Title: Saccharomyces cerevisiae AMS1 Alpha-mannosidase [P22855]

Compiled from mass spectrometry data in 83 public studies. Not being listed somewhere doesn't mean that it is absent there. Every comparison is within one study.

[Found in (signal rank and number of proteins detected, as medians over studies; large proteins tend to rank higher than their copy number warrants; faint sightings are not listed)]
* meiotic cells  no. 200 of 2600 (1 study)
* colonies  no. 620 of 2500 (1 study)
* cultured cells  no. 880 of 3100 (58 studies, middle half 500 to 1500)

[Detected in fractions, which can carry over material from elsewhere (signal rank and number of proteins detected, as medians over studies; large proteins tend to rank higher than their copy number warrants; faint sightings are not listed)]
* cultured cells, vacuoles  no. 21 of 1200 (3 studies, 19 to 110)
* cultured cells, crude membranes  no. 380 of 3500 (1 study)
* cultured cells, vacuolar membrane  no. 340 of 2600 (1 study)
* cultured cells, carbonate-washed membranes  no. 500 of 2900 (1 study)
* cultured cells, mitochondria  no. 810 of 3000 (1 study)

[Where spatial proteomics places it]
* vacuole  yeast cells

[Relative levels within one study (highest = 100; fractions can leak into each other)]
* fractions of cultured cells: crude membranes 100, carbonate-washed membranes 86, ER membranes, Rtn1 immunoisolation 70, whole 50

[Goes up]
* Saccharomyces cerevisiae cells | stationary phase vs logarithmic phase, both in YPD medium | 28× (n=2)
* wild-type Saccharomyces cerevisiae cells grown in SCD medium | tunicamycin (4 h) vs untreated | quantified only in WT tunicamycin 4 h (n=4)
* wild-type Saccharomyces cerevisiae cells grown in SCD medium | tunicamycin (2 h) vs untreated | quantified only in WT tunicamycin 2 h (n=4)
* wild-type Saccharomyces cerevisiae cells grown in SCD medium | rpn4 deletion vs wild type, both untreated | quantified only in rpn4 untreated (n=4)
* wild-type Saccharomyces cerevisiae cells grown in SCD medium | tunicamycin (4 h) vs untreated, in rpn4 deletion cells | 13× (n=4)
* BY4741 yeast cells | NatA knockout vs wild type, both grown on glycerol | 2.7× (n=3)
* whole-cell extracts of Saccharomyces cerevisiae cells sorted by replicative age | replicatively aged vs young cells, both in normal 2% dextrose | 26× (n=3)
* whole-cell extracts of Saccharomyces cerevisiae cells sorted by replicative age | replicatively aged vs young cells, both under caloric restriction | 16× (n=3)
* Saccharomyces cerevisiae cells grown in synthetic complete glucose medium | ups1Δ vs wild type | 3.7× (n=4)
* Saccharomyces cerevisiae cells | Hsf1 depletion with Msn2/Msn4 deletion vs wild type, at 37 °C for 60 min | quantified only in Mutant pellet 37C (n=3)
* diploid SK1 budding yeast cells | 10 h vs 0 h in sporulation medium | 2.3× (n=3)
* exponentially growing Saccharomyces cerevisiae W303 cells in YEPD medium at 25 °C | ubc4 deletion vs wild type | 1.3× (n=3)
* formaldehyde cross-linked total lysate (low-speed clarified) of Saccharomyces cerevisiae cells expressing Myc-tagged Tpk3 | heat stress (39 C) vs unstressed | 2.2× (n=3)
* Saccharomyces cerevisiae BY4741 cells | 2 h glycerol at 37°C vs glucose, wild type | 3.1× (n=4)
* whole-cell homogenate of Saccharomyces cerevisiae (strain SSY122) cells grown in SCD medium | 8 mM DTT (2 h) vs untreated | quantified only in DTT (n=3)
* whole-cell homogenate of Saccharomyces cerevisiae (strain SSY122) cells grown in SCD medium | 2 ug/ml tunicamycin (3 h) vs untreated | quantified only in tunicamycin (n=3)
* Saccharomyces cerevisiae cells | ethanol vs glucose as carbon source, wild type | 220× (n=4)
* haploid Saccharomyces cerevisiae cells grown in SCD medium | prior heat shock vs no heat shock, 1 h glucose starvation | 2.9× (n=4)
* haploid Saccharomyces cerevisiae cells grown in SCD medium | prior heat shock vs no heat shock, 20 h glucose starvation | 2.6× (n=4)
* haploid Saccharomyces cerevisiae cells grown in SCD medium | prior heat shock vs no heat shock, 1 h glucose starvation with antimycin A | 2.5× (n=4)
* haploid Saccharomyces cerevisiae cells grown in SCD medium | prior heat shock vs no heat shock, 20 h glucose starvation with antimycin A | 2.5× (n=4)
* vacuoles isolated from Saccharomyces cerevisiae cells | vps1 deletion vs wild type | 4× (n=3)

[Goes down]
* Saccharomyces cerevisiae P1 strain colonies grown 4 days on GMA medium | psr1 psr2 double deletion vs wild type | 1.5× (n=3)
* Saccharomyces cerevisiae chemostat cultures at dilution rate 0.2 per hour | nitrogen limitation (C/N 30) vs carbon limitation | 2.2× (n=2)
* Saccharomyces cerevisiae chemostat cultures at dilution rate 0.2 per hour | nitrogen limitation (C/N 50) vs carbon limitation | 1.6× (n=2)
* Saccharomyces cerevisiae anchor-away strain cells | Hsf1 depletion with Msn2/Msn4 deletion vs control strain, at 37 °C for 30 min | 3× (n=3)
* Saccharomyces cerevisiae cells | 2 h recovery vs YPE growth, wild type | 1.9× (n=3)
* Saccharomyces cerevisiae BY4741 yeast cells | spe1 deletion vs wild type, both under 6 h nitrogen starvation | 1.7× (n=4)
* Saccharomyces cerevisiae BY4741 rrp6 deletion cells vs Saccharomyces cerevisiae BY4741 wild-type cells | rrp6 deletion vs wild type, both naive | 2× (n=4)
* mitochondria isolated from Saccharomyces cerevisiae YPH499 cells | 37 °C vs 23 °C in wild type | 1.9× (n=4)

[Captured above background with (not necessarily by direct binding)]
* anti-HA pull-downs from Saccharomyces cerevisiae cell lysates | HA-PUB1 WT pull-down vs background control pull-down | 3.9× (n=5)
* anti-HA pull-downs from Saccharomyces cerevisiae cell lysates | HA-PUB1 mutant N pull-down vs background control pull-down | 4.5× (n=5)
* anti-GFP pull-downs from rapamycin-treated Saccharomyces cerevisiae cells | eGFP-Atg8 pull-down (wild-type Ede1) vs untagged control | quantified only in Atg8 with Ede1 (n=4)
* anti-GFP pull-downs from rapamycin-treated Saccharomyces cerevisiae cells | eGFP-Atg8 pull-down (Ede1 AIM mutant) vs untagged control | quantified only in Atg8 with Ede1 AIM mutant (n=4)
* GFP-trap pull-downs from Saccharomyces cerevisiae W303 cells | Mcm4-GFP pull-down vs untagged control, both with MMS | quantified only in Mcm4-GFP, MMS (n=3)
* anti-GFP pull-downs from phosphate-starved Saccharomyces cerevisiae cells | GFP-Atg11 pull-down vs GFP alone | 15× (n=4)

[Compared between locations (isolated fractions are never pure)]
* Saccharomyces cerevisiae cells expressing Elo3 bait grown in SCD complete medium | Elo3-isolated ER membranes vs whole cell lysate | 1.7× higher (n=3)
* Saccharomyces cerevisiae cells expressing Rtn1 bait grown in SCD complete medium | Rtn1-isolated ER membranes vs whole cell lysate | 1.5× higher (n=3)

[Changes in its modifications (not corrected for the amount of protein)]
* S68 phosphorylation (P22855): Saccharomyces cerevisiae cells grown in SD medium | 8 days of starvation vs exponential growth, both untreated | quantified only in day 8 untreated (n=3)
* S68 phosphorylation (P22855): Saccharomyces cerevisiae BY4741 cells | starvation vs exponential growth | 18× higher (n=2)
* S71 phosphorylation (P22855): Saccharomyces cerevisiae cells grown in SD medium | 8 days of starvation vs exponential growth, both untreated | quantified only in day 8 untreated (n=3)
* S71 phosphorylation (P22855): Saccharomyces cerevisiae BY4741 cells | starvation vs exponential growth | 9.6× higher (n=2)